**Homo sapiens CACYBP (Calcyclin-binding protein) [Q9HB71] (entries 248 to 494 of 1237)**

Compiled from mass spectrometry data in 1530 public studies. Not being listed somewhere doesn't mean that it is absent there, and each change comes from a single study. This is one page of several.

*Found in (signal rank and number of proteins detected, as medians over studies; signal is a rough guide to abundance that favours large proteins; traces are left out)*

pancreatic cancer cell lines: rank 350 of 3500 (1 study)
leukemic stem/progenitor cells: rank 520 of 7800 (1 study)
SW1463 cells: rank 550 of 8600 (1 study)
A549 cells: rank 470 of 6200 (33 studies, middle half 310 to 630)
MDA-MB-231 cells: rank 380 of 4100 (40 studies, middle half 290 to 550)
NB4 cells: rank 420 of 4900 (2 studies, 360 to 480)
glioblastoma stem cells: rank 350 of 3400 (1 study)
U251 cells: rank 440 of 5400 (3 studies, 310 to 570)
LPS141 cells: rank 490 of 6600 (1 study)
JSQ-3 cells: rank 340 of 3300 (1 study)
SEM cells: rank 540 of 8100 (1 study)
embryonic stem cells: rank 510 of 7100 (6 studies, 370 to 1400)
HMy2.C1R cells: rank 530 of 7700 (1 study)
monocyte-derived mature dendritic cells: rank 380 of 3900 (1 study)
A-498 cells: rank 440 of 5300 (2 studies, 340 to 550)
Flp-In 293 cells: rank 530 of 7700 (1 study)
MOLT-4 cells: rank 450 of 5600 (2 studies, 310 to 590)
T47D cells: rank 400 of 4300 (8 studies, middle half 330 to 450)
PSN1 cells: rank 570 of 8900 (1 study)
pancreatic cancer cells: rank 480 of 6300 (3 studies, 480 to 1100)
92-1 cells: rank 330 of 2900 (1 study)
NCI-H1650 cells: rank 360 of 3300 (1 study)
A673 cells: rank 480 of 5900 (2 studies, 400 to 550)
cerebral organoids: rank 460 of 5400 (9 studies, middle half 410 to 730)
SCC13 cells: rank 410 of 4400 (1 study)
NUGC cells: rank 300 of 2200 (1 study)
MCF7 cells: rank 400 of 4200 (37 studies, middle half 320 to 600)
blastocyst: rank 480 of 5800 (1 study)
TT cells: rank 570 of 8100 (1 study)
mobilized peripheral blood CD34+ cells: rank 580 of 8300 (1 study)
HFFF-TERT fibroblasts (Homo sapiens with Vaccinia virus): rank 530 of 6900 (2 studies)
iPSC-derived myoblasts: rank 480 of 5700 (1 study)
MCF10A cells: rank 380 of 3400 (11 studies, middle half 310 to 610)
induced regulatory T cells: rank 380 of 3500 (1 study)
BT-20 cells: rank 500 of 6000 (2 studies, 410 to 600)
KM12C cells: rank 540 of 6800 (1 study)
LS1034 cells: rank 580 of 7900 (1 study)
hESC-derived organoids: rank 560 of 7200 (1 study)
mature monocyte-derived dendritic cells: rank 410 of 3800 (1 study)
Expi293F cells: rank 380 of 3400 (1 study)
SNU-C5 cells (Homo sapiens with Escherichia coli): rank 630 of 9100 (1 study)
WaGa cells (Homo sapiens with Merkel cell polyomavirus): rank 430 of 4200 (1 study)
HPAF-II cells: rank 340 of 2700 (3 studies, 110 to 670)
gastric cancer cell lines: rank 580 of 7500 (1 study)
luminal progenitor cells: rank 510 of 5800 (1 study)
UPMD2 cells: rank 380 of 3200 (1 study)
H1688 cells: rank 310 of 2200 (1 study)
BLM cells: rank 590 of 7700 (1 study)
Patu-T cells: rank 350 of 2800 (1 study)
Caco-2 cells: rank 450 of 4500 (7 studies, 190 to 1000)
HFFF-TERT fibroblasts: rank 560 of 6900 (2 studies, 540 to 580)
triple-negative breast cancer cells: rank 320 of 2300 (1 study)
EA.hy926 cells: rank 600 of 7900 (2 studies, 500 to 700)
cortical organoids: rank 470 of 4800 (5 studies, 290 to 690)
mature monocyte-derived dendritic cells (Homo sapiens with human herpesvirus 1): rank 420 of 3800 (1 study)
monocyte-derived mature dendritic cells (Homo sapiens with Human alphaherpesvirus 1): rank 430 of 3900 (1 study)
HepAD38 cells: rank 460 of 4400 (1 study)
WPMY-1 cells: rank 380 of 3100 (1 study)
SNU-C5 cells: rank 610 of 8000 (1 study)
OSU-CLL cells: rank 200 of 840 (1 study)
THP-1 macrophages: rank 440 of 4000 (10 studies, middle half 310 to 510)
SNU-387 cells: rank 550 of 6300 (2 studies, 430 to 670)
lymphoblastoid cells: rank 420 of 3600 (2 studies, 390 to 440)
low-grade serous ovarian carcinoma cell lines: rank 510 of 5500 (1 study)
SK-MEL-28 cells: rank 580 of 7000 (2 studies, 520 to 640)
NCI-H1975 cells: rank 520 of 5500 (2 studies, 500 to 530)
monocyte-derived mature dendritic cells (Homo sapiens with Human alphaherpesvirus 2): rank 440 of 3900 (1 study)
embryo: rank 240 of 1200 (1 study)
THP-1 macrophages (Homo sapiens with Vaccinia virus): rank 600 of 7200 (1 study)
KG-1a cells: rank 550 of 6000 (1 study)
HepG2 cells: rank 540 of 5800 (21 studies, middle half 390 to 760)
mature monocyte-derived dendritic cells (Homo sapiens with human herpesvirus 2): rank 440 of 3800 (1 study)
LNCaP cells: rank 510 of 5000 (8 studies, middle half 310 to 640)
JJN-3 cells: rank 660 of 8400 (1 study)
neural stem cell spheroids: rank 370 of 2600 (1 study)
Hs 578T cells: rank 540 of 5600 (2 studies, 250 to 830)
CD4+ CAR-T cells: rank 520 of 5100 (1 study)
ERα-CALUX cells: rank 500 of 4700 (1 study)
CD8+ CAR-T cells: rank 580 of 6400 (1 study)
HFFF-TERT fibroblasts (Homo sapiens with human cytomegalovirus): rank 550 of 5800 (1 study)
TEX cells: rank 600 of 6800 (1 study)
dental pulp stem cells: rank 480 of 4400 (1 study)
brainstem organoids: rank 400 of 3000 (1 study)
low-density neutrophils: rank 420 of 3200 (1 study)
MKN45 cells: rank 360 of 2400 (1 study)
brain organoids (Homo sapiens with Oropouche virus): rank 530 of 5200 (1 study)
451Lu cells: rank 470 of 4000 (1 study)
dorsolateral prefrontal cortex: rank 400 of 2800 (1 study)
KYSE-270 cells: rank 680 of 8300 (1 study)
SCC61 cells: rank 430 of 3300 (1 study)
NCH82 cells: rank 380 of 2600 (1 study)
AML blasts: rank 570 of 5800 (2 studies, 510 to 640)
ovarian tumor: rank 650 of 7300 (3 studies, 630 to 950)
HFE145 cells: rank 370 of 2400 (1 study)
Panc 10.05 cells: rank 560 of 5500 (1 study)
stem cell-derived cerebral organoids: rank 570 of 5600 (1 study)
UM-UC-3 cells: rank 490 of 4100 (2 studies, 320 to 660)
prostate cancer cells: rank 700 of 8400 (2 studies, 370 to 1000)
T24 cells: rank 510 of 4400 (4 studies, 220 to 1400)
Hs 766T cells: rank 380 of 2400 (2 studies, 320 to 440)
BxPC-3 cells: rank 440 of 3300 (3 studies, 430 to 450)
urothelial tumoroids: rank 480 of 3800 (1 study)
C-28/I2 cells: rank 480 of 3800 (1 study)
U-87 MG cells: rank 560 of 5200 (4 studies, 440 to 1600)
SK-MEL-147 cells: rank 700 of 8000 (1 study)
786-O cells: rank 320 of 1600 (3 studies, 280 to 350)
NCM460 cells: rank 290 of 1300 (1 study)
CaOV3 cells: rank 560 of 5000 (1 study)
osteosarcoma cells: rank 670 of 7100 (1 study)
CD34+ hematopoietic stem/progenitor cells: rank 660 of 7000 (1 study)
iPSC-derived astrocytes (Homo sapiens with JC polyomavirus): rank 690 of 7600 (1 study)
cortical neurons: rank 370 of 2200 (1 study)
HCCLM3 cells: rank 610 of 5800 (1 study)
CD34+ bone marrow cells: rank 510 of 4100 (1 study)
BJ-5ta cells: rank 640 of 6400 (1 study)
MNT-1 cells: rank 610 of 5800 (2 studies, 510 to 710)
C-33 A cells: rank 300 of 1400 (1 study)
CHLA-266 cells: rank 420 of 2700 (1 study)
HFE cells: rank 330 of 1700 (1 study)
NCI-H660 cells: rank 780 of 9500 (1 study)
MDA-MB-436 cells: rank 330 of 1600 (1 study)
valve interstitial cells: rank 700 of 7600 (1 study)
H4 cells: rank 580 of 5100 (1 study)
OKF6/TERT1 cells: rank 520 of 4100 (1 study)
HK-2 cells: rank 550 of 4600 (2 studies, 420 to 690)
T2 cells: rank 560 of 4700 (1 study)
MCF7 and T47D cells: rank 700 of 7400 (1 study)
LNCaP-abl cells: rank 360 of 1900 (1 study)
PC-3 cells: rank 630 of 5800 (10 studies, middle half 490 to 720)
pancreatic ductal adenocarcinoma xenograft (Homo sapiens with Mus musculus): rank 440 of 2800 (1 study)
peripheral blood leukocytes: rank 530 of 4100 (1 study)
UPMM3 cells: rank 470 of 3200 (1 study)
PNT1A cells: rank 600 of 5300 (1 study)
placenta barrier model: rank 700 of 7000 (1 study)
HPNE cells: rank 590 of 4900 (1 study)
hCMEC/D3 cells: rank 620 of 5500 (2 studies, 590 to 650)
LM2 cells: rank 720 of 7400 (1 study)
keratinocytes: rank 540 of 4100 (6 studies, 410 to 1400)
Huh1 cells: rank 640 of 5900 (2 studies, 480 to 810)
RPE1 cells: rank 470 of 3000 (5 studies, 400 to 700)
PeTa cells: rank 510 of 3700 (1 study)
bone marrow plasma cells: rank 600 of 4900 (2 studies, 410 to 790)
KM12 cells: rank 630 of 5500 (2 studies, 230 to 1000)
KGN cells: rank 540 of 4100 (3 studies, 500 to 910)
ABC-1 cells: rank 490 of 3300 (1 study)
teratoma: rank 500 of 3400 (1 study)
urothelial tumor cells: rank 530 of 3700 (1 study)
AMO-1 cells: rank 540 of 3900 (2 studies, 230 to 850)
VL-17A cells: rank 680 of 6100 (1 study)
DKFZ-BT40 cells: rank 650 of 5600 (1 study)
HPDE cells: rank 440 of 2500 (1 study)
podocytes: rank 450 of 2700 (2 studies, 380 to 520)
Capan-2 cells: rank 430 of 2400 (3 studies, 390 to 870)
epithelial cells: rank 470 of 2900 (1 study)
CFPAC-1 cells: rank 410 of 2200 (2 studies, 390 to 430)
SU.86.86 cells: rank 790 of 7900 (1 study)
peripheral blood mononuclear cells: rank 680 of 5900 (5 studies, 660 to 1100)
memory T cells: rank 660 of 5500 (1 study)
SF188 cells: rank 470 of 2800 (1 study)
SK-BR-3 cells: rank 660 of 5600 (3 studies, 310 to 1100)
iPSC-derived neurons: rank 730 of 6800 (6 studies, 260 to 2200)
kidney tubular epithelial cells: rank 860 of 9200 (1 study)
Huh7 cells (Homo sapiens with Zika virus): rank 380 of 1800 (1 study)
BT40 cells: rank 610 of 4600 (1 study)
OV231 cells: rank 760 of 7200 (1 study)
NUGC-4 cells: rank 440 of 2300 (1 study)
head and neck squamous cell carcinoma tumor: rank 860 of 9200 (1 study)
A431/CCKBR cells: rank 540 of 3500 (1 study)
MO3.13 cells: rank 390 of 1800 (4 studies, 180 to 780)
HaCaT cells: rank 440 of 2300 (10 studies, middle half 330 to 870)
dermal lymphatic endothelial cells: rank 630 of 4600 (1 study)
cholangiocytes: rank 800 of 7500 (1 study)
prostate tumor orthograft (Homo sapiens with Mus musculus): rank 500 of 3000 (1 study)
iPSC-derived cardiac cells: rank 770 of 6800 (1 study)
LN-18 cells: rank 440 of 2300 (1 study)
midbrain organoids: rank 620 of 4400 (2 studies, 470 to 770)
KBM-7 cells: rank 820 of 7500 (1 study)
WM239A cells: rank 800 of 7200 (1 study)
brain microvascular endothelial cells: rank 660 of 4900 (5 studies, 570 to 910)
urothelial cells: rank 820 of 7500 (1 study)
H1944 cells: rank 490 of 2700 (1 study)
LN-229 cells: rank 420 of 2000 (2 studies, 140 to 710)
fibroblasts: rank 730 of 5700 (6 studies, 400 to 1800)
A549 cells (Homo sapiens with Human adenovirus C serotype 5): rank 720 of 5600 (1 study)
glioma stem cells: rank 810 of 7000 (3 studies, 720 to 1000)
UMRC-2 cells: rank 480 of 2400 (1 study)
retinal pigment epithelium: rank 830 of 7100 (1 study)
pancreatic β-like cell spheroids: rank 480 of 2400 (1 study)
urothelial cells (Homo sapiens with BK polyomavirus): rank 860 of 7500 (1 study)
VCaP cells: rank 780 of 6300 (2 studies, 520 to 1000)
peripheral blood leukemia cells: rank 740 of 5600 (3 studies, 620 to 840)
iPSC-derived retinal pigment epithelium: rank 860 of 7600 (1 study)
umbilical vein endothelial cells: rank 640 of 4100 (6 studies, 240 to 990)
liver sinusoidal endothelial cells: rank 830 of 6800 (1 study)
pericytes (Homo sapiens with Human immunodeficiency virus 1 with Severe acute respiratory syndrome coronavirus 2): rank 810 of 6500 (1 study)
H1792 cells: rank 540 of 2900 (1 study)
SW48 cells: rank 590 of 3400 (1 study)
NCI-H2030 cells: rank 760 of 5600 (2 studies, 650 to 870)
meningioma: rank 480 of 2100 (1 study)
HCC827 cells: rank 690 of 4500 (2 studies, 320 to 1100)
maternal-fetal contact region: rank 360 of 1200 (1 study)
C3A cells: rank 600 of 3400 (1 study)
cervical squamous cell carcinoma cells: rank 820 of 6300 (1 study)
MUTZ-3 cells: rank 670 of 4200 (1 study)
aortic smooth muscle cells: rank 750 of 5300 (1 study)
pancreatic stellate cells: rank 530 of 2600 (2 studies, 360 to 710)
colorectal cancer organoids: rank 710 of 4600 (4 studies, 320 to 1200)
intrahepatic cholangiocarcinoma cell lines: rank 540 of 2700 (1 study)
SQ20B cells: rank 590 of 3200 (1 study)
frontal lobe: rank 570 of 3000 (1 study)
peripheral blood AML blasts: rank 780 of 5500 (1 study)
metastatic pancreatic ductal adenocarcinoma tumor: rank 870 of 7000 (1 study)
naive pluripotent stem cells: rank 690 of 4300 (1 study)
meibomian gland carcinoma cells: rank 640 of 3800 (1 study)
hepatic progenitor cells: rank 610 of 3400 (1 study)
frontal cortex: rank 620 of 3500 (6 studies, 420 to 960)
organotypic epidermis: rank 860 of 6700 (1 study)
brainstem: rank 670 of 4000 (1 study)
naive T cells: rank 780 of 5400 (1 study)
HUVEC: rank 820 of 6000 (7 studies, 320 to 1200)
limbal epithelial stem cells: rank 680 of 4100 (1 study)
premotor cortex: rank 650 of 3700 (1 study)
MRC-5 cells: rank 730 of 4700 (2 studies, 440 to 1000)
lung microvascular endothelial cells: rank 720 of 4600 (1 study)
HFF-1 cells: rank 730 of 4700 (4 studies, 390 to 990)
endothelial cells: rank 710 of 4300 (1 study)
CD4+ T cells: rank 780 of 5200 (4 studies, 320 to 1700)
NCI-H292 cells: rank 490 of 2000 (1 study)
LX-2 cells: rank 920 of 7300 (2 studies, 330 to 1500)
H441 cells: rank 940 of 7600 (3 studies, 810 to 1000)
bronchial epithelial cells: rank 730 of 4600 (2 studies, 540 to 920)
HCA2 fibroblasts: rank 480 of 2000 (1 study)
pericytes (Homo sapiens with Severe acute respiratory syndrome coronavirus 2): rank 870 of 6500 (1 study)
1BR3-hTERT cells: rank 940 of 7400 (1 study)
bone marrow leukemic blasts: rank 510 of 2200 (1 study)
differentiated neural progenitor cells: rank 850 of 5900 (1 study)
coronary artery endothelial cells: rank 690 of 3900 (4 studies, 380 to 1200)
MKL-1 cells (Homo sapiens with Merkel cell polyomavirus): rank 690 of 3900 (1 study)
iPSC-derived neural cells: rank 1000 of 8300 (1 study)
trophoblast stem cells: rank 810 of 5200 (2 studies, 580 to 1000)
bone marrow: rank 690 of 3800 (2 studies, 540 to 850)
ARPE-19 cells: rank 910 of 6600 (2 studies, 880 to 940)
aortic endothelial cells: rank 880 of 6100 (2 studies, 570 to 1200)
pericytes: rank 910 of 6500 (1 study)
Huh7 cells (Homo sapiens with Poliovirus): rank 480 of 1800 (1 study)
bronchial epithelial cells (Homo sapiens with Severe acute respiratory syndrome coronavirus 2): rank 830 of 5400 (1 study)
iPSC-derived cardioids: rank 770 of 4600 (1 study)